**Sus scrofa RNA pseudouridine synthase domain containing 2 (RPUSD2)**

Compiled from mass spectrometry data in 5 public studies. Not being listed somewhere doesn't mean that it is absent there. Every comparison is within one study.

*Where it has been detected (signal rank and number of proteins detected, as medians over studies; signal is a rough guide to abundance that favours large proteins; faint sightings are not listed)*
- longissimus dorsi muscle | rank 3200 of 5100 (1 study)
- pancreas | rank 4000 of 6500 (2 studies, 3500 to 4500)
- anterior pituitary cells | rank 4100 of 6400 (1 study)
- pancreatic ductal organoids | rank 4800 of 8300 (1 study)